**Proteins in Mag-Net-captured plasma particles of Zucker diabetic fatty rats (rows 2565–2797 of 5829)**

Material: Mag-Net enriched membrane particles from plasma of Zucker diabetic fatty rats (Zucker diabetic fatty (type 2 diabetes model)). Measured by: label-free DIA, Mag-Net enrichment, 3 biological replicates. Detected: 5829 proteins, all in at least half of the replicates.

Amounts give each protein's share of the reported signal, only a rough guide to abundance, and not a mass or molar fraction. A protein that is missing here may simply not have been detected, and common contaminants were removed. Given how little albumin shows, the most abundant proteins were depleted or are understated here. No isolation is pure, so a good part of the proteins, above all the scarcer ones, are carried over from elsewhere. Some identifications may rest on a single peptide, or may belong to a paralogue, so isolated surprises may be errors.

| Rank | Gene | Share (ppm) |
| --- | --- | --- |
| 2565 | Smg1 | 16 |
| 2566 | Idh1 | 16 |
| 2567 | Srm | 16 |
| 2568 | Kazald1 | 16 |
| 2569 | Abhd4 | 16 |
| 2570 | Rps6ka4 | 16 |
| 2571 | Armc6 | 16 |
| 2572 | Ttgn1 | 16 |
| 2573 | Chml | 16 |
| 2574 | Thbs3 | 16 |
| 2575 | C1qc | 16 |
| 2576 | Wbp2 | 16 |
| 2577 | Frmd4b | 16 |
| 2578 | Slc25a46 | 16 |
| 2579 | Septin6 | 16 |
| 2580 | Zdhhc20 | 16 |
| 2581 | Gls | 16 |
| 2582 | Fkbp8 | 16 |
| 2583 | Dnajc5 | 16 |
| 2584 | Il6r | 16 |
| 2585 | Rpl21 | 16 |
| 2586 | Fdxr | 16 |
| 2587 | Aldh3a2 | 16 |
| 2588 | LOC100365438 | 16 |
| 2589 | Ptbp1 | 16 |
| 2590 | Susd1 | 16 |
| 2591 | Afg3l2 | 16 |
| 2592 | Trim56 | 16 |
| 2593 | Ubxn4 | 16 |
| 2594 | Tollip | 16 |
| 2595 | Ctsc | 16 |
| 2596 | Impdh1 | 16 |
| 2597 | Cst3 | 16 |
| 2598 | Rrm2b | 16 |
| 2599 | Abcb10 | 16 |
| 2600 | Dmkn | 16 |
| 2601 | Fat4 | 16 |
| 2602 | Kif1b | 16 |
| 2603 | Ptprb | 16 |
| 2604 | ENSRNOG00000063171 | 16 |
| 2605 | Fam210a | 16 |
| 2606 | Serinc1 | 16 |
| 2607 | Dhrsx | 16 |
| 2608 | D2hgdh | 16 |
| 2609 | Hras | 16 |
| 2610 | Glrx5 | 16 |
| 2611 | Cfhr4 | 16 |
| 2612 | Odr4 | 16 |
| 2613 | Emp3 | 16 |
| 2614 | Map4 | 16 |
| 2615 | Atp9b | 16 |
| 2616 | Map3k7 | 16 |
| 2617 | Muc13 | 16 |
| 2618 | Parp9 | 16 |
| 2619 | Ptk2 | 16 |
| 2620 | St3gal2 | 16 |
| 2621 | Cndp2 | 16 |
| 2622 | Aup1 | 16 |
| 2623 | Rps6ka3 | 16 |
| 2624 | Pdzd8 | 16 |
| 2625 | Pgp | 16 |
| 2626 | Dhrs7b | 16 |
| 2627 | Ndufa1 | 16 |
| 2628 | Tmeff2 | 16 |
| 2629 | Stmn1 | 16 |
| 2630 | Cox7a2l | 16 |
| 2631 | Rps25 | 16 |
| 2632 | Vps50 | 16 |
| 2633 | Aplp1 | 16 |
| 2634 | Pik3r1 | 16 |
| 2635 | Filip1 | 16 |
| 2636 | Fth1 | 16 |
| 2637 | Rmdn3 | 16 |
| 2638 | Mospd1 | 16 |
| 2639 | Wdr81 | 16 |
| 2640 | Fam3c | 16 |
| 2641 | Mark2 | 16 |
| 2642 | Inpp4a | 16 |
| 2643 | Nampt | 16 |
| 2644 | Cdh5 | 16 |
| 2645 | Phka2 | 16 |
| 2646 | Cilp | 16 |
| 2647 | Flot1 | 15 |
| 2648 | Naga | 15 |
| 2649 | Pebp1 | 15 |
| 2650 | Vps41 | 15 |
| 2651 | Bid | 15 |
| 2652 | Snapin | 15 |
| 2653 | Dmxl1 | 15 |
| 2654 | Vti1b | 15 |
| 2655 | Pycr2 | 15 |
| 2656 | Irgm | 15 |
| 2657 | Stbd1 | 15 |
| 2658 | Inpp1 | 15 |
| 2659 | Slc22a23 | 15 |
| 2660 | Pnpla7 | 15 |
| 2661 | Cyb5r4 | 15 |
| 2662 | Ssr2 | 15 |
| 2663 | Dpp8 | 15 |
| 2664 | Snx2 | 15 |
| 2665 | Asah1 | 15 |
| 2666 | Nfu1 | 15 |
| 2667 | Tubg1 | 15 |
| 2668 | Abhd12 | 15 |
| 2669 | Sumo1 | 15 |
| 2670 | Emc6 | 15 |
| 2671 | Rpl26 | 15 |
| 2672 | Shmt1 | 15 |
| 2673 | Cmahp | 15 |
| 2674 | Serpina11 | 15 |
| 2675 | Mcpt1 | 15 |
| 2676 | Rp2 | 15 |
| 2677 | Bax | 15 |
| 2678 | Pip5k1c | 15 |
| 2679 | Ttll12 | 15 |
| 2680 | Dguok | 15 |
| 2681 | Prkg1 | 15 |
| 2682 | Clpp | 15 |
| 2683 | Rabep1 | 15 |
| 2684 | Ei24 | 15 |
| 2685 | Adprh | 15 |
| 2686 | Fkbp15 | 15 |
| 2687 | Plcb4 | 15 |
| 2688 | Rbm38 | 15 |
| 2689 | Ugp2 | 15 |
| 2690 | Ndufs7 | 15 |
| 2691 | Vps28 | 15 |
| 2692 | Ppt1 | 15 |
| 2693 | Sec13 | 15 |
| 2694 | Rcn2 | 15 |
| 2695 | Ankmy2 | 15 |
| 2696 | Jagn1 | 15 |
| 2697 | St3gal1 | 15 |
| 2698 | Man1a2 | 15 |
| 2699 | Mrps34 | 15 |
| 2700 | B4galt7 | 15 |
| 2701 | Kif3b | 15 |
| 2702 | Nfkbib | 15 |
| 2703 | Tmem88 | 15 |
| 2704 | Opa3 | 15 |
| 2705 | Vps26c | 15 |
| 2706 | Rtraf | 15 |
| 2707 | Mrps36 | 15 |
| 2708 | Nmi | 15 |
| 2709 | Fhip2a | 15 |
| 2710 | Ankh | 15 |
| 2711 | Arhgap17 | 15 |
| 2712 | Kpna6 | 15 |
| 2713 | Scamp4 | 15 |
| 2714 | C2cd5 | 15 |
| 2715 | Ssr3 | 15 |
| 2716 | Anp32b | 15 |
| 2717 | GLTP | 15 |
| 2718 | Klhdc4 | 15 |
| 2719 | Thnsl1 | 15 |
| 2720 | Skic2 | 15 |
| 2721 | Blvrb | 15 |
| 2722 | Enpp4 | 15 |
| 2723 | Syngr2 | 15 |
| 2724 | Osbpl11 | 15 |
| 2725 | Tbrg4 | 15 |
| 2726 | Tbc1d22a | 15 |
| 2727 | Gcdh | 15 |
| 2728 | Grap2 | 14 |
| 2729 | Erc1 | 14 |
| 2730 | Asah2 | 14 |
| 2731 | Abhd17b | 14 |
| 2732 | Rangap1 | 14 |
| 2733 | Dpp9 | 14 |
| 2734 | RGD1565685 | 14 |
| 2735 | Nans | 14 |
| 2736 | Slco3a1 | 14 |
| 2737 | Serpinb9 | 14 |
| 2738 | Afg2b | 14 |
| 2739 | Nbas | 14 |
| 2740 | Kdm1a | 14 |
| 2741 | Lrrc57 | 14 |
| 2742 | Mccc1 | 14 |
| 2743 | Adamts8 | 14 |
| 2744 | Zdhhc3 | 14 |
| 2745 | LOC100361913 | 14 |
| 2746 | Emc10 | 14 |
| 2747 | Ufc1 | 14 |
| 2748 | Fig4 | 14 |
| 2749 | Olfml3 | 14 |
| 2750 | Metap2 | 14 |
| 2751 | H3-3b | 14 |
| 2752 | Commd2 | 14 |
| 2753 | Pdcd2l | 14 |
| 2754 | Slc33a1 | 14 |
| 2755 | Adsl | 14 |
| 2756 | Pycr3 | 14 |
| 2757 | Snx17 | 14 |
| 2758 | Lsm2 | 14 |
| 2759 | Msi2 | 14 |
| 2760 | Col6a2 | 14 |
| 2761 | Hint3 | 14 |
| 2762 | Akap10 | 14 |
| 2763 | Fahd1 | 14 |
| 2764 | Ndufb1 | 14 |
| 2765 | Znrd2 | 14 |
| 2766 | Ndufb7 | 14 |
| 2767 | Alg5 | 14 |
| 2768 | Egfr | 14 |
| 2769 | Rpl24 | 14 |
| 2770 | Ankrd54 | 14 |
| 2771 | Map2k3 | 14 |
| 2772 | Dennd4c | 14 |
| 2773 | Rap2c | 14 |
| 2774 | Tbc1d2 | 14 |
| 2775 | Lzic | 14 |
| 2776 | Ppp1r14a | 14 |
| 2777 | Ccdc9 | 14 |
| 2778 | Rnf213 | 14 |
| 2779 | Nup205 | 14 |
| 2780 | Slc66a3 | 14 |
| 2781 | Dnajc10 | 14 |
| 2782 | LOC120102832 | 14 |
| 2783 | Acat2 | 14 |
| 2784 | Chchd6 | 14 |
| 2785 | Dnah17 | 14 |
| 2786 | Lgals5 | 14 |
| 2787 | Tmem11 | 14 |
| 2788 | Mgam | 14 |
| 2789 | Arl2 | 14 |
| 2790 | AABR07006081.1 | 14 |
| 2791 | St8sia4 | 14 |
| 2792 | Adgrg1 | 14 |
| 2793 | Zw10 | 14 |
| 2794 | Them6 | 14 |
| 2795 | Notum | 14 |
| 2796 | Actr1b | 14 |
| 2797 | Sned1 | 14 |